PF3D7_1309100 (60S ribosomal protein L24, putative) in Plasmodium falciparum

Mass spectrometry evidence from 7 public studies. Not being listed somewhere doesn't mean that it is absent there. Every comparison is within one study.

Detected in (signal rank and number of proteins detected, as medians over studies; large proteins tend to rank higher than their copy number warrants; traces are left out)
gametocytes	#60 of 4300 (1 study)
cultured cells	#110 of 3500 (3 studies, 55 to 160)
asexual blood stage (Plasmodium falciparum with Homo sapiens)	#220 of 5900 (1 study)
stage V gametocytes	#460 of 2300 (1 study)
cultured cells (Plasmodium falciparum with Homo sapiens)	#910 of 2500 (1 study)

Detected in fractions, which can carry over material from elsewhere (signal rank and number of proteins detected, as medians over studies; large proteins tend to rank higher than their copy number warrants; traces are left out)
gametocytes, 35-45% sucrose fraction	#340 of 1700 (1 study)
gametocytes, 45-60% sucrose fraction	#400 of 1700 (1 study)
gametocytes, 25-35% sucrose fraction	#410 of 1600 (1 study)